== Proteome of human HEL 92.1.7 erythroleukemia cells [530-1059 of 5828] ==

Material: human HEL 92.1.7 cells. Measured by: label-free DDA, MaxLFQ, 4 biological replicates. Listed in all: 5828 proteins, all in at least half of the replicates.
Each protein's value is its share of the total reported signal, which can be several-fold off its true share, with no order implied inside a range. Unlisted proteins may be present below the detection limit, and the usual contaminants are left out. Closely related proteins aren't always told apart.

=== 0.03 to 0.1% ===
Symbol	Accession
ABCF1	Q8NE71
ACAT1	P24752
ACTR2	P61160
ADAR	P55265
AHSA1	O95433
AIFM1	O95831
ANP32E	Q9BTT0
ANXA2/ANXA2P2	P07355
ANXA3	P12429
AP1B1	Q10567
ARF1	P84077
ARPC2	O15144
ATP5F1C	P36542
ATP5PO	P48047
B2M	P61769
BTF3	P20290
BZW1	Q7L1Q6
BZW2	Q9Y6E2
CALB2	P22676
CAPN1	P07384
CAPZA2	P47755
CBR1	P16152
CMPK1	P30085
CNDP2	Q96KP4
CNOT1	A5YKK6
COPB2	P35606
COX5A	P20674
COX5B	P10606
CSDE1	O75534
CSTB	P04080
CYC1	P08574
DDOST	P39656
DDT/DDTL	P30046
DDX46	Q7L014
DDX6	P26196
DKC1	O60832
DLD	P09622
DNAJA1	P31689
DNAJC8	O75937
DTYMK	P23919
EHD1	Q9H4M9
EIF1AY	O14602
EIF2S2	P20042
EIF3E	P60228
EIF3G	O75821
EIF3I	Q13347
EIF4G2	P78344
EIF6	P56537
EPB41	P11171
ERH	P84090
FAH	P16930
FARSA	Q9Y285
FAU	P62861
FDPS	P14324
FEN1	P39748
GLRX3	O76003
GNAI2	P04899
GNB1	P62873
GSTP1	P09211
H1-0	P07305
H3C1	P68431
HEMGN	Q9BXL5
HK1	P19367
HNRNPUL1	Q9BUJ2
HSP90AB2P	Q58FF8
IDH3A	P50213
IDI1	Q13907
IPO7	O95373
ITGA2B	P08514
KIF5B	P33176
LARP1	Q6PKG0
LMAN1	P49257
LONP1	P36776
MAT2A	P31153
MSH6	P52701
MTPN	P58546
MTSS1	O43312
MYL12A	P19105
NACA	E9PAV3
NCAPD2	Q15021
NDUFS3	O75489
NUDT5	Q9UKK9
NUP210	Q8TEM1
NUP93	Q8N1F7
OAT	P04181
OPA1	O60313
PAFAH1B3	Q15102
PDCD11	Q14690
PDS5B	Q9NTI5
PEPD	P12955
PGM1	P36871
PHGDH	O43175
PLEC	Q15149
PPM1G	O15355
PRKCQ	Q04759
PRKCSH	P14314
PRMT1	Q99873
PRRC2C	Q9Y520
PSAP	P07602
PSMA3	P25788
PSMA6	P60900
PSMB1	P20618
PSMC3	P17980
PSMC5	P62195
PSMD13	Q9UNM6
PSMD3	O43242
PSMD7	P51665
PSPC1	Q8WXF1
PUM3	Q15397
RAVER1	Q8IY67
RBM39	Q14498
RO60	P10155
RPL14	P50914
RPL21	P46778
RPL22	P35268
RPL30	P62888
RPL35A	P18077
RPL36	Q9Y3U8
RPLP1	P05386
RPS24	P62847
RSU1	Q15404
RTRAF	Q9Y224
SAE1	Q9UBE0
SAFB2	Q14151
SARS2	Q9NP81
SDHA	P31040
SEPTIN7	Q16181
SERPINB1	P30740
SF3A3	Q12874
SMARCC1	Q92922
SMARCC2	Q8TAQ2
SNCA	P37840
SNRPA	P09012
SNRPA1	P09661
SNRPG/SNRPGP15	P62308
SNU13	P55769
SPTAN1	Q13813
SRM	P19623
SRP9	P49458
SRRM2	Q9UQ35
SRSF2	Q01130
SSRP1	Q08945
STAT1	P42224
STAT3	P40763
STOM	P27105
SUGT1	Q9Y2Z0
SUMO2	P61956
TBCA	O75347
TOMM70	O94826
TUBA4A	P68366
TWF2	Q6IBS0
U2AF1	Q01081
U2SURP	O15042
UBA2	Q9UBT2
UBE2M	P61081
USP14	P54578
USP5	P45974
VDAC3	Q9Y277
VRK1	Q99986
XPO5	Q9HAV4

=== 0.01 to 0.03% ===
Gene name	Protein id
ABRACL	Q9P1F3
ACACA	Q13085
ACAD9	Q9H845
ACADVL	P49748
ACSL4	O60488
ACTL6A	O96019
ADH5	P11766
ADK	P55263
ADSL	P30566
ADSS2	P30520
AFG3L2	Q9Y4W6
AGPS	O00116
AIMP1	Q12904
AIMP2	Q13155
AIP	O00170
AKR1A1	P14550
AKR1B1	P15121
ALDH1A1	P00352
ALYREF	Q86V81
AMPD2	Q01433
ANXA11	P50995
ANXA7	P20073
AP2A1	O95782
AP2B1	P63010
API5	Q9BZZ5
ARCN1	P48444
ARHGAP1	Q07960
ARHGEF1	Q92888
ARPC3	O15145
ARPC4	P59998
ARPC5	O15511
ATP5F1D	P30049
ATP5MG	O75964
ATP6V1A	P38606
ATP6V1B2	P21281
ATXN2L	Q8WWM7
BAG2	O95816
BAZ1B	Q9UIG0
BCAP31	P51572
BCCIP	Q9P287
BID	P55957
BLMH	Q13867
BOLA2	Q9H3K6
BRIX1	Q8TDN6
BSG	P35613
BTK	Q06187
BUB3	O43684
CA3	P07451
CALU	O43852
CAPRIN1	Q14444
CARS1	P49589
CDK1	P06493
CEBPZ	Q03701
CELF2	O95319
CHCHD3	Q9NX63
CHERP	Q8IWX8
CHORDC1	Q9UHD1
CIAPIN1	Q6FI81
CIP29	Q567R9
CLIC4	Q9Y696
CLINT1	Q14677
CLTA	P09496
CLUH	O75153
COMMD2	Q86X83
COMT	P21964
COPS2	P61201
CORO1A	P31146
CPSF6	Q16630
CSK	P41240
CSNK2A1/CSNK2A3	P68400
CTSC	P53634
CUL4A	Q13619
CYB5R3	P00387
CYFIP1	Q7L576
CYRIB	Q9NUQ9
DAZAP1	Q96EP5
DBI	P07108
DCTN1	Q14203
DCTN2	Q13561
DDX19A	Q9NUU7
DDX39A	O00148
DEK	P35659
DHCR24	Q15392
DHX30	Q7L2E3
DIS3	Q9Y2L1
DLAT	P10515
DNAJA2	O60884
DNAJB1	P25685
DNAJC6	O75061
DNAJC7	Q99615
DNAJC9	Q8WXX5
DPP3	Q9NY33
DPY30	Q9C005
DPYSL2	Q16555
DRG1	Q9Y295
EBNA1BP2	Q99848
ECH1	Q13011
ECHS1	P30084
ECPAS	Q5VYK3
EDC4	Q6P2E9
EDF1	O60869
EEA1	Q15075
EIF2A	Q9BY44
EIF3D	O15371
EIF3H	O15372
EIF3K	Q9UBQ5
EIF3M	Q7L2H7
EIF4A2	Q14240
EIF4A3	P38919
EIF4E	P06730
EIF4H	Q15056
EIF5	P55010
ELOA	Q14241
ENO2	P09104
EPS15	P42566
ERP29	P30040
ERP44	Q9BS26
ETF1	P62495
ETFB	P38117
EXOSC10	Q01780
FADS2	O95864
FECH	P22830
FHOD1	Q9Y613
FKBP5	Q13451
FLNB	O75369
FLOT1	O75955
FLOT2	Q14254
FXR1	P51114
GEMIN5	Q8TEQ6
GFM1	Q96RP9
GFPT1	Q06210
GGH	Q92820
GLOD4	Q9HC38
GLS	O94925
GLUD1	P00367
GNL3	Q9BVP2
GRPEL1	Q9HAV7
GSN	P06396
GSR	P00390
GSTM3	P21266
GTF2F2	P13984
GTF2I	P78347
GTPBP4	Q9BZE4
H1-10	Q92522
H1-3	P16402
H2AC21	Q8IUE6
H3-3A	P84243
H3-7	Q5TEC6
HADH	Q16836
HARS1	P12081
HBS1L	Q9Y450
HCFC1	P51610
HCLS1	P14317
HDAC1	Q13547
HINT1	P49773
HK2	P52789
HLA-A	P04439
HMBS	P08397
HMGCS1	Q01581
HPGD	P15428
HPRT1	P00492
HSD17B10	Q99714
HSD17B4	P51659
IFI16	Q16666
IGF2BP3	O00425
IPO9	Q96P70
ISYNA1	Q9NPH2
ITGB1	P05556
ITGB3	P05106
ITPA	Q9BY32
KDM1A	O60341
KIF11	P52732
KIF2C	Q99661
KPNA3	O00505
LBR	Q14739
LETM1	O95202
LIMA1	Q9UHB6
LMNB2	Q03252
LRRC47	Q8N1G4
LRRFIP1	Q32MZ4
LTN1	O94822
LYAR	Q9NX58
LYPLA1	O75608
LYPLA2	O95372
MAN2C1	Q9NTJ4
MANF	P55145
MAPK1	P28482
MAT2B	Q9NZL9
MBNL1	Q9NR56
MDC1	Q14676
MDN1	Q9NU22
ME2	P23368
METAP1	P53582
MPP1	Q00013
MRE11	P49959
MRTO4	Q9UKD2
MSH2	P43246
MT-CO2	P00403
MTA2	O94776
MTHFD2	P13995
MTREX	P42285
MYO1G	B0I1T2
NAMPT	P43490
NAPA	P54920
NAT10	Q9H0A0
NCAPH	Q15003
NDUFS1	P28331
NHERF1	O14745
NME1	P15531
NNT	Q13423
NOMO2/NOMO3	Q5JPE7
NPM3	O75607
NRDC	O43847
NSF	P46459
NSFL1C	Q9UNZ2
NSUN2	Q08J23
NUDCD1	Q96RS6
NUDT21	O43809
NUP155	O75694
NUP205	Q92621
NUP50	Q9UKX7
NUP98	P52948
NUTF2	P61970
OTUB1	Q96FW1
OXCT1	P55809
PAFAH1B2	P68402
PCNP	Q8WW12
PDAP1	Q13442
PDCD4	Q53EL6
PDCD5	O14737
PDS5A	Q29RF7
PGAM5	Q96HS1
PITRM1	Q5JRX3
PMPCA	Q10713
PNN	Q9H307
PNPT1	Q8TCS8
POLR2A	P24928
POLR2B	P30876
POP1	Q99575
PPIF	P30405
PPP1R12A	O14974
PPP5C	P53041
PRDX4	Q13162
PREP	P48147
PRKAR1A	P10644
PRMT5	O14744
PRPF3	O43395
PRPF40A	O75400
PRPF6	O94906
PSMA2	P25787
PSMA4	P25789
PSMB2	P49721
PSMB7	Q99436
PSMD12	O00232
PSMD4	P55036
PSMD6	Q15008
PSMD8	P48556
PSME2	Q9UL46
PSME3	P61289
PUF60	Q9UHX1
RAB14	P61106
RAB2A	P61019
RAB6A	P20340
RAB8A	P61006
RAD23B	P54727
RAD50	Q92878
RANGAP1	P46060
RBM25	P49756
RBM4	Q9BWF3
RBM8A	Q9Y5S9
RECQL	P46063
REXO2	Q9Y3B8
RHOG	P84095
RIF1	Q5UIP0
RNPEP	Q9H4A4
RPA1	P27694
RPA2	P15927
RPL29	P47914
RPL36AL	Q969Q0
RPS10	P46783
RPS29	P62273
RPS6KA1	Q15418
RRP12	Q5JTH9
RTN4	Q9NQC3
S100A11	P31949
SAFB	Q15424
SAMSN1	Q9NSI8
SAP18	O00422
SARS1	P49591
SART1	O43290
SART3	Q15020
SCP2	P22307
SEC31A	O94979
SEPTIN2	Q15019
SEPTIN9	Q9UHD8
SERPINH1	P50454
SF1	Q15637
SH3BGRL	O75368
SH3GLB1	Q9Y371
SKP1	P63208
SLC1A5	Q15758
SLIRP	Q9GZT3
SMARCA4	P51532
SMCHD1	A6NHR9
SNAP23	O00161
SNRPB2	P08579
SNRPD1	P62314
SOD2	P04179
SORD	Q00796
SPTB	P11277
SRP68	Q9UHB9
SRP72	O76094
SRSF10	O75494
SRSF11	Q05519
SRSF9	Q13242
SSBP1	Q04837
STK26	Q9P289
STT3A	P46977
STXBP2	Q15833
SUB1	P53999
SUCLG1	P53597
SUPT5H	O00267
SYMPK	Q92797
TAF15	Q92804
TARDBP	Q13148
TBCB	Q99426
TBRG4	Q969Z0
TCEA1	P23193
TCERG1	O14776
TCOF1	Q13428
TECR	Q9NZ01
TGM2	P21980
THOC2	Q8NI27
TIMM44	O43615
TNPO1	Q92973
TPX2	Q9ULW0
TRIM4	Q9C037
TRMT10C	Q7L0Y3
TSN	Q15631
TTLL12	Q14166
TXLNA	P40222
TXNDC17	Q9BRA2
UBA6	A0AVT1
UBAP2L	Q14157
UBE2D3/UBE2D2	P61077
UBE2K	P61086
UBE2V1	Q13404
UBTF	P17480
UBXN7	O94888
UCHL5	Q5LJA5
UGGT1	Q9NYU2
UGP2	Q16851
UMPS	P11172
UNC13D	Q70J99
UNC45A	Q9H3U1
UQCRFS1/UQCRFS1P1	P47985
UQCRH	P07919
USO1	O60763
USP24	Q9UPU5
USP7	Q93009
VPS13C	Q709C8
WARS1	P23381
WDR11	Q9BZH6
WDR12	Q9GZL7
WDR43	Q15061
XPNPEP1	Q9NQW7
XRN2	Q9H0D6
YWHAH	Q04917
ZC3H15	Q8WU90
ZC3HAV1	Q7Z2W4